## Oryza sativa Os03g0596900 (Os03g0596900 protein)

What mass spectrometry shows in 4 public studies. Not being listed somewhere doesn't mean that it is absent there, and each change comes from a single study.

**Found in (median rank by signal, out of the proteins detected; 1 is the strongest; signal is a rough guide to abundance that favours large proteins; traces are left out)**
seed | #1200 of 6000 (1 study)
leaf | #1600 of 7800 (3 studies, 1200 to 3600)
seedling | #2600 of 4200 (1 study)